## At1g32780, Alcohol dehydrogenase-like 3 in Arabidopsis thaliana

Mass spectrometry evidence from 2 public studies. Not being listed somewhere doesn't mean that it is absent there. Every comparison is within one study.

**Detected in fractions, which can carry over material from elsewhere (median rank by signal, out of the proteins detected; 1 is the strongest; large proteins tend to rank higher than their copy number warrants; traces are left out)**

pollen, mitochondria: rank 140 of 880 (1 study)

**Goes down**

leaves of mature rosette of Arabidopsis thaliana | ciaf1-1 mutant vs wild type Col-0 | 1.5× (n=2)

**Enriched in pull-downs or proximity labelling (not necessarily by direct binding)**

mitochondria from flower buds of Arabidopsis thaliana expressing the IMTACT construct | IMTACT affinity-purified vs crude mitochondrial fraction, flower buds | 3.1× (n=4)